**Proteome of sorted CD4+ T cells from wild-type mouse spleen (rows 1–260 of 4955)**

CD4+ T cells were sorted from the spleens of healthy wild-type mice, and whole-cell protein extracts were analysed by label-free mass spectrometry. These cells served as the normal counterpart in a study of a mouse model of angioimmunoblastic T-cell lymphoma, a cancer of follicular helper CD4+ T cells. In that model, the lymphoma arises in mice that overexpress GAPDH in T cells.

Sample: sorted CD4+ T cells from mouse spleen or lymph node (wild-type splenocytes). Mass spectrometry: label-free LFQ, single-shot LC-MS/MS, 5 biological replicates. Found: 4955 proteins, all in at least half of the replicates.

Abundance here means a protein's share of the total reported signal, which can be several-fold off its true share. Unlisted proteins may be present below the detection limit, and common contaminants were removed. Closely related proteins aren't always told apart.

- Actg1, Actin, cytoplasmic 2 [P63260] | 4.6%
- H2bc4/H2bc9/H2bc18/…, Histone H2B type 1-C/E/G [Q6ZWY9] | 1.4%
- Hist1h2ap/Hist1h2ao/Hist1h2an/…, Histone H2A type 1-P [C0HKE9] | 1.4%
- H4c1, Histone H4 [P62806] | 1.2%
- Lcp1, Plastin-2 [Q61233] | 1.2%
- Coro1a, Coronin-1A [O89053] | 1.1%
- H3c2, Histone H3.2 [P84228] | 1.1%
- Gapdh, Glyceraldehyde-3-phosphate dehydrogenase [P16858] | 1%
- Myh9, Myosin-9 [Q8VDD5] | 1%
- Hsp90ab1, Heat shock protein HSP 90-beta [P11499] | 0.89%
- Hspa8, Heat shock cognate 71 kDa protein [P63017] | 0.8%
- H1-2, Histone H1.2 [P15864] | 0.76%
- Eno1, Alpha-enolase [P17182] | 0.74%
- Eef1a1, Elongation factor 1-alpha 1 [P10126] | 0.74%
- Hnrnpa2b1, Heterogeneous nuclear ribonucleoproteins A2/B1 [O88569] | 0.72%
- Cfl1, Cofilin-1 [P18760] | 0.71%
- Vim, Vimentin [P20152] | 0.68%
- Lmnb1, Lamin-B1 [P14733] | 0.63%
- Pfn1, Profilin-1 [P62962] | 0.61%
- Cap1, Adenylyl cyclase-associated protein 1 [P40124] | 0.59%
- Msn, Moesin [P26041] | 0.57%
- Ywhaz, 14-3-3 protein zeta/delta [P63101] | 0.54%
- Hmgb1, High mobility group protein B1 [P63158] | 0.53%
- Pkm, Pyruvate kinase PKM [P52480] | 0.53%
- Hnrnpa3, Heterogeneous nuclear ribonucleoprotein A3 [Q8BG05] | 0.51%
- Tubb4b/Tubb4a, Tubulin beta-4B chain [P68372] | 0.49%
- Ppia, Peptidyl-prolyl cis-trans isomerase A [P17742] | 0.48%
- Atp5f1b, ATP synthase F(1) complex catalytic subunit beta, mitochondrial [P56480] | 0.48%
- Eef2, Elongation factor 2 [P58252] | 0.48%
- Ldha, L-lactate dehydrogenase A chain [P06151] | 0.46%
- Tuba1b, Tubulin alpha-1B chain [P05213] | 0.43%
- Flna, Filamin-A [Q8BTM8] | 0.43%
- Tkt, Transketolase [P40142] | 0.43%
- Hnrnpk, Heterogeneous nuclear ribonucleoprotein K [P61979] | 0.42%
- Atp5f1a, ATP synthase F(1) complex subunit alpha, mitochondrial [Q03265] | 0.41%
- Aldoa, Fructose-bisphosphate aldolase A [P05064] | 0.38%
- Actn4, Alpha-actinin-4 [P57780] | 0.36%
- Gimap4, GTPase IMAP family member 4 [Q99JY3] | 0.35%
- Hnrnpf, Heterogeneous nuclear ribonucleoprotein F [Q9Z2X1] | 0.35%
- Rps27a/Ubb/Ubc, Ubiquitin-ribosomal protein eS31 fusion protein [P62983] | 0.34%
- Samhd1, Deoxynucleoside triphosphate triphosphohydrolase SAMHD1 [Q60710] | 0.34%
- Psme1, Proteasome activator complex subunit 1 [P97371] | 0.34%
- Anxa6, Annexin [F8WIT2] | 0.33%
- Actr3, Actin-related protein 3 [Q99JY9] | 0.33%
- Tln1, Talin-1 [P26039] | 0.33%
- Hnrnpl, Heterogeneous nuclear ribonucleoprotein L [G5E924] | 0.32%
- Arhgdib, Rho GDP-dissociation inhibitor 2 [Q61599] | 0.32%
- Tpm3, Tropomyosin alpha-3 chain [P21107] | 0.32%
- Cltc, Clathrin heavy chain 1 [Q68FD5] | 0.31%
- Vcp, Transitional endoplasmic reticulum ATPase [Q01853] | 0.31%
- Hnrnpu, Heterogeneous nuclear ribonucleoprotein U [Q8VEK3] | 0.31%
- Anp32a, Acidic leucine-rich nuclear phosphoprotein 32 family member A [O35381] | 0.29%
- Wdr1, WD repeat-containing protein 1 [O88342] | 0.28%
- Hspd1, 60 kDa heat shock protein, mitochondrial [P63038] | 0.28%
- Cotl1, Coactosin-like protein [Q9CQI6] | 0.28%
- Hmgb2, High mobility group protein B2 [P30681] | 0.27%
- Ptbp1, Polypyrimidine tract-binding protein 1 [P17225] | 0.27%
- Hnrnpm, Heterogeneous nuclear ribonucleoprotein M [Q9D0E1] | 0.26%
- H2az2/H2az1, Histone H2A.V [Q3THW5] | 0.26%
- Pdia3, Protein disulfide-isomerase A3 [P27773] | 0.26%
- Uba1, Ubiquitin-like modifier-activating enzyme 1 [Q02053] | 0.26%
- Ddx39b, Spliceosome RNA helicase Ddx39b [Q9Z1N5] | 0.25%
- Mdh1, Malate dehydrogenase, cytoplasmic [P14152] | 0.25%
- Mdh2, Malate dehydrogenase, mitochondrial [P08249] | 0.25%
- Psme2, Proteasome activator complex subunit 2 [P97372] | 0.25%
- Akr1b1, Aldo-keto reductase family 1 member B1 [P45376] | 0.25%
- Hsp90aa1, Heat shock protein HSP 90-alpha [P07901] | 0.25%
- Ncl, Nucleolin [P09405] | 0.24%
- Actn1, Alpha-actinin-1 [Q7TPR4] | 0.23%
- Lta4h, Leukotriene A-4 hydrolase [P24527] | 0.23%
- Myl6, Myosin light polypeptide 6 [Q60605] | 0.23%
- Prdx1, Peroxiredoxin-1 [P35700] | 0.22%
- Set, Protein SET [Q9EQU5] | 0.22%
- Nme2, Nucleoside diphosphate kinase B [Q01768] | 0.22%
- Actc1/Acta1, Actin, alpha cardiac muscle 1 [P68033] | 0.22%
- Hbb-bs, Beta-globin [A8DUK4] | 0.2%
- Pgk1, Phosphoglycerate kinase 1 [P09411] | 0.2%
- Sptan1, Spectrin alpha chain, non-erythrocytic 1 [P16546] | 0.2%
- Arpc2, Actin-related protein 2/3 complex subunit 2 [Q9CVB6] | 0.2%
- Eif4a1, Eukaryotic initiation factor 4A-I [P60843] | 0.2%
- Ran, GTP-binding nuclear protein Ran [P62827] | 0.2%
- H2ac20/Hist2h2aa1, Histone H2A type 2-C [Q64523] | 0.2%
- Dhx9, ATP-dependent RNA helicase A [O70133] | 0.2%
- Nono, Non-POU domain-containing octamer-binding protein [Q99K48] | 0.19%
- Hba, Hemoglobin subunit alpha [P01942] | 0.19%
- Snrnp200, U5 small nuclear ribonucleoprotein 200 kDa helicase [Q6P4T2] | 0.19%
- Arpc1b, Actin-related protein 2/3 complex subunit 1B [Q9WV32] | 0.18%
- Calr, Calreticulin [P14211] | 0.18%
- Tagln2, Transgelin-2 [Q9WVA4] | 0.18%
- Rack1, Small ribosomal subunit protein RACK1 [P68040] | 0.18%
- Gpi, Glucose-6-phosphate isomerase [P06745] | 0.18%
- Sod1, Superoxide dismutase [Cu-Zn] [P08228] | 0.18%
- Hspa5, Endoplasmic reticulum chaperone BiP [P20029] | 0.18%
- Ddx5, Probable ATP-dependent RNA helicase DDX5 [Q61656] | 0.17%
- Npm1, Nucleophosmin [Q61937] | 0.17%
- Tcp1, T-complex protein 1 subunit alpha [P11983] | 0.17%
- Hnrnpa1, Heterogeneous nuclear ribonucleoprotein A1 [P49312] | 0.17%
- Ptprc, Receptor-type tyrosine-protein phosphatase C [P06800] | 0.17%
- Ighm, Immunoglobulin heavy constant mu [P01872] | 0.17%
- Actr2, Actin-related protein 2 [P61161] | 0.17%
- Capzb, F-actin-capping protein subunit beta [P47757] | 0.17%
- Macroh2a1, Core histone macro-H2A.1 [Q9QZQ8] | 0.17%
- Sfpq, Splicing factor, proline- and glutamine-rich [Q8VIJ6] | 0.16%
- Cct5, T-complex protein 1 subunit epsilon [P80316] | 0.16%
- Cct6a, T-complex protein 1 subunit zeta [P80317] | 0.16%
- Stat1, Signal transducer and activator of transcription 1 [P42225] | 0.16%
- Ahcy, Adenosylhomocysteinase [P50247] | 0.16%
- Arhgdia, Rho GDP-dissociation inhibitor 1 [Q99PT1] | 0.15%
- Rps4x, Small ribosomal subunit protein eS4 [P62702] | 0.15%
- Cct2, T-complex protein 1 subunit beta [P80314] | 0.15%
- Kpnb1, Importin subunit beta-1 [P70168] | 0.15%
- Gdi2, Rab GDP dissociation inhibitor beta [Q61598] | 0.15%
- H2ax, Histone H2AX [P27661] | 0.15%
- Rps12, Small ribosomal subunit protein eS12 [P63323] | 0.15%
- Stip1, Stress-induced-phosphoprotein 1 [Q60864] | 0.15%
- Rpsa, Small ribosomal subunit protein uS2 [P14206] | 0.14%
- Sptbn1, Spectrin beta chain, non-erythrocytic 1 [Q62261] | 0.14%
- Taldo1, Transaldolase [Q93092] | 0.14%
- Cct8, T-complex protein 1 subunit theta [P42932] | 0.14%
- Park7, Parkinson disease protein 7 homolog [Q99LX0] | 0.14%
- Arpc4, Actin-related protein 2/3 complex subunit 4 [P59999] | 0.13%
- Slc25a5, ADP/ATP translocase 2 [P51881] | 0.13%
- Ass1, Argininosuccinate synthase [P16460] | 0.13%
- Hnrnpd, Heterogeneous nuclear ribonucleoprotein D0 [Q60668] | 0.13%
- Pcbp1, Poly(rC)-binding protein 1 [P60335] | 0.13%
- Eef1g, Elongation factor 1-gamma [Q9D8N0] | 0.13%
- Srsf3, Serine/arginine-rich splicing factor 3 [P84104] | 0.13%
- Prdx6, Peroxiredoxin-6 [O08709] | 0.13%
- Calm3/Calm2/Calm1, Calmodulin-3 [P0DP28] | 0.13%
- Sf3b3, Splicing factor 3B subunit 3 [Q921M3] | 0.13%
- Lgals1, Galectin-1 [P16045] | 0.13%
- Aco2, Aconitate hydratase, mitochondrial [Q99KI0] | 0.13%
- Cct4, T-complex protein 1 subunit delta [P80315] | 0.13%
- Eif5a/Eif5a2, Eukaryotic translation initiation factor 5A-1 [P63242] | 0.12%
- Lsp1, Lymphocyte-specific protein 1 [P19973] | 0.12%
- Mif, Macrophage migration inhibitory factor [P34884] | 0.12%
- Eftud2, 116 kDa U5 small nuclear ribonucleoprotein component [O08810] | 0.12%
- Hsp90b1, Endoplasmin [P08113] | 0.12%
- S100a6, Protein S100-A6 [P14069] | 0.12%
- Atic, Bifunctional purine biosynthesis protein ATIC [Q9CWJ9] | 0.12%
- P4hb, Protein disulfide-isomerase [P09103] | 0.12%
- Hnrnpa0, Heterogeneous nuclear ribonucleoprotein A0 [Q9CX86] | 0.12%
- Tpi1, Triosephosphate isomerase [P17751] | 0.12%
- Uqcrc2, Cytochrome b-c1 complex subunit 2, mitochondrial [Q9DB77] | 0.12%
- Srsf1, Serine/arginine-rich splicing factor 1 [Q6PDM2] | 0.12%
- Ppp2r1a, Serine/threonine-protein phosphatase 2A 65 kDa regulatory subunit A alpha isoform [Q76MZ3] | 0.12%
- Glud1, Glutamate dehydrogenase 1, mitochondrial [P26443] | 0.12%
- Prdx2, Peroxiredoxin-2 [Q61171] | 0.12%
- Trim28, Transcription intermediary factor 1-beta [Q62318] | 0.12%
- Rps3, Small ribosomal subunit protein uS3 [P62908] | 0.12%
- Alb, Albumin [P07724] | 0.12%
- Hnrnpc, Heterogeneous nuclear ribonucleoproteins C1/C2 [Q9Z204] | 0.11%
- Rac2, Ras-related C3 botulinum toxin substrate 2 [Q05144] | 0.11%
- Rbm14, RNA-binding protein 14 [Q8C2Q3] | 0.11%
- Hcls1, Hematopoietic lineage cell-specific protein [P49710] | 0.11%
- Clic1, Chloride intracellular channel protein 1 [Q9Z1Q5] | 0.11%
- Plec, Plectin [Q9QXS1] | 0.11%
- Prpf19, Pre-mRNA-processing factor 19 [Q99KP6] | 0.11%
- Gstp1/Gstp2, Glutathione S-transferase P 1 [P19157] | 0.11%
- Got2, Aspartate aminotransferase, mitochondrial [P05202] | 0.11%
- Ppp1ca, Serine/threonine-protein phosphatase PP1-alpha catalytic subunit [P62137] | 0.11%
- Srsf7, Serine/arginine-rich splicing factor 7 [Q8BL97] | 0.11%
- H1-5, Histone H1.5 [P43276] | 0.11%
- Rcc2, Protein RCC2 [Q8BK67] | 0.11%
- Septin6, Septin-6 [Q9R1T4] | 0.11%
- Cand1, Cullin-associated NEDD8-dissociated protein 1 [Q6ZQ38] | 0.11%
- Il16, Pro-interleukin-16 [O54824] | 0.11%
- Dars1, Aspartate--tRNA ligase, cytoplasmic [Q922B2] | 0.11%
- Iqgap1, Ras GTPase-activating-like protein IQGAP1 [Q9JKF1] | 0.11%
- Cct3, T-complex protein 1 subunit gamma [P80318] | 0.11%
- Ganab, Neutral alpha-glucosidase AB [Q8BHN3] | 0.11%
- Cct7, T-complex protein 1 subunit eta [P80313] | 0.11%
- Cse1l, Exportin-2 [Q9ERK4] | 0.11%
- Rpl7a, Large ribosomal subunit protein eL8 [P12970] | 0.11%
- Myl12b, Myosin regulatory light chain 12B [Q3THE2] | 0.11%
- Limd2, LIM domain-containing protein 2 [Q8BGB5] | 0.11%
- Anxa5, Annexin A5 [P48036] | 0.1%
- Ywhae, 14-3-3 protein epsilon [P62259] | 0.1%
- Eef1d, Elongation factor 1-delta [Q80T06] | 0.1%
- Hnrnpul2, Heterogeneous nuclear ribonucleoprotein U-like protein 2 [Q00PI9] | 0.1%
- Tubb5, Tubulin beta-5 chain [P99024] | 0.1%
- Snu13, NHP2-like protein 1 [Q9D0T1] | 0.1%
- Sh3bgrl3, SH3 domain-binding glutamic acid-rich-like protein 3 [Q91VW3] | 0.1%
- Pa2g4, Proliferation-associated protein 2G4 [P50580] | 0.099%
- Ube2n, Ubiquitin-conjugating enzyme E2 N [P61089] | 0.098%
- Pdcd6ip, Programmed cell death 6-interacting protein [Q9WU78] | 0.097%
- Dhx15, ATP-dependent RNA helicase DHX15 [O35286] | 0.097%
- Hspa9, Stress-70 protein, mitochondrial [P38647] | 0.096%
- Crip1, Cysteine-rich protein 1 [P63254] | 0.096%
- Twf2, Twinfilin-2 [Q9Z0P5] | 0.095%
- Dync1h1, Cytoplasmic dynein 1 heavy chain 1 [Q9JHU4] | 0.095%
- Tpr, Nucleoprotein TPR [Q7M739] | 0.094%
- Ifi47, GTP-binding protein [Q61635] | 0.094%
- Tardbp, TAR DNA-binding protein 43 [Q921F2] | 0.094%
- Tufm, Elongation factor Tu, mitochondrial [Q8BFR5] | 0.094%
- Tpt1, Translationally-controlled tumor protein [P63028] | 0.093%
- Xpo1, Exportin-1 [Q6P5F9] | 0.093%
- Numa1, Nuclear mitotic apparatus protein 1 [E9Q7G0] | 0.092%
- Psma1, Proteasome subunit alpha type-1 [Q9R1P4] | 0.092%
- Rbbp7, Histone-binding protein RBBP7 [Q60973] | 0.091%
- Fbl, rRNA 2'-O-methyltransferase fibrillarin [P35550] | 0.091%
- Rplp0, Large ribosomal subunit protein uL10 [P14869] | 0.091%
- Elavl1, ELAV-like protein 1 [P70372] | 0.09%
- Sdha, Succinate dehydrogenase [ubiquinone] flavoprotein subunit, mitochondrial [Q8K2B3] | 0.09%
- Hnrnph1, Heterogeneous nuclear ribonucleoprotein H [O35737] | 0.09%
- Arhgef1, Rho guanine nucleotide exchange factor 1 [Q61210] | 0.089%
- Rps3a, Small ribosomal subunit protein eS1 [P97351] | 0.089%
- H2bc7/Hist1h2bp/H2bc3/…, Histone H2B type 1-F/J/L [P10853] | 0.089%
- Prpf8, Pre-mRNA-processing-splicing factor 8 [Q99PV0] | 0.088%
- Psap, Prosaposin [Q61207] | 0.088%
- Ywhab, 14-3-3 protein beta/alpha [Q9CQV8] | 0.088%
- Hp1bp3, Heterochromatin protein 1-binding protein 3 [Q3TEA8] | 0.087%
- Pgam1, Phosphoglycerate mutase 1 [Q9DBJ1] | 0.086%
- Gsr, Glutathione reductase, mitochondrial [P47791] | 0.086%
- Ezr, Ezrin [P26040] | 0.086%
- Rpl7, Large ribosomal subunit protein uL30 [P14148] | 0.085%
- Txn, Thioredoxin [P10639] | 0.085%
- Pik3cb, Phosphatidylinositol 4,5-bisphosphate 3-kinase catalytic subunit beta isoform [Q8BTI9] | 0.085%
- Eif4a3, Eukaryotic initiation factor 4A-III [Q91VC3] | 0.085%
- Sri, Sorcin [Q6P069] | 0.084%
- Rbbp4, Histone-binding protein RBBP4 [Q60972] | 0.084%
- Cox5a, Cytochrome c oxidase subunit 5A, mitochondrial [P12787] | 0.083%
- Cbx3, Chromobox protein homolog 3 [P23198] | 0.082%
- Septin9, Septin-9 [Q80UG5] | 0.081%
- Hadha, Trifunctional enzyme subunit alpha, mitochondrial [Q8BMS1] | 0.081%
- S100a11, Protein S100-A11 [P50543] | 0.08%
- Eif3a, Eukaryotic translation initiation factor 3 subunit A [P23116] | 0.08%
- Ube2i, SUMO-conjugating enzyme UBC9 [P63280] | 0.08%
- Rps2, Small ribosomal subunit protein uS5 [P25444] | 0.079%
- B2m, Beta-2-microglobulin [P01887] | 0.079%
- Capg, Macrophage-capping protein [P24452] | 0.079%
- Psmb1, Proteasome subunit beta type-1 [O09061] | 0.079%
- Psma6, Proteasome subunit alpha type-6 [Q9QUM9] | 0.077%
- Ptpn6, Tyrosine-protein phosphatase non-receptor type 6 [P29351] | 0.077%
- Hspa4, Heat shock 70 kDa protein 4 [Q61316] | 0.077%
- Pebp1, Phosphatidylethanolamine-binding protein 1 [P70296] | 0.077%
- Psmd2, 26S proteasome non-ATPase regulatory subunit 2 [Q8VDM4] | 0.077%
- Sub1, Activated RNA polymerase II transcriptional coactivator p15 [P11031] | 0.076%
- Sf3a1, Splicing factor 3A subunit 1 [Q8K4Z5] | 0.076%
- Tcof1, Treacle protein [O08784] | 0.075%
- Septin1, Septin-1 [P42209] | 0.075%
- Ddb1, DNA damage-binding protein 1 [Q3U1J4] | 0.075%
- S100a4, Protein S100-A4 [P07091] | 0.074%
- Prg2, Bone marrow proteoglycan [Q61878] | 0.074%
- Capza1, F-actin-capping protein subunit alpha-1 [P47753] | 0.074%
- Cs, Citrate synthase, mitochondrial [Q9CZU6] | 0.074%
- Arpc3, Actin-related protein 2/3 complex subunit 3 [Q9JM76] | 0.073%
- Gsn, Gelsolin [P13020] | 0.072%
- Septin7, Septin-7 [O55131] | 0.072%
- Tra2b, Transformer-2 protein homolog beta [P62996] | 0.072%
- Banf1, Barrier-to-autointegration factor [O54962] | 0.072%
- Ywhah, 14-3-3 protein eta [P68510] | 0.072%
- Pgd, 6-phosphogluconate dehydrogenase, decarboxylating [Q9DCD0] | 0.071%
- Dock2, Dedicator of cytokinesis protein 2 [Q8C3J5] | 0.071%
- Rpl18a, Large ribosomal subunit protein eL20 [P62717] | 0.07%
- Fmnl1, Formin-like protein 1 [Q9JL26] | 0.07%
- Capza2, F-actin-capping protein subunit alpha-2 [P47754] | 0.069%
- Nop56, Nucleolar protein 56 [Q9D6Z1] | 0.069%
- Dbnl, Drebrin-like protein [Q62418] | 0.069%
- Elmo1, Engulfment and cell motility protein 1 [Q8BPU7] | 0.069%

Cytoplasmic actin, core histones and the leukocyte actin-binding proteins plastin-2 and coronin-1A lead the list. Prominent histones are typical of resting lymphocytes, which have a large nucleus and little cytoplasm. The lymphocyte-associated GTPase GIMAP4 and the Rho inhibitor ARHGDIB (Rho GDP-dissociation inhibitor 2), which is mainly found in blood cells, also rank high.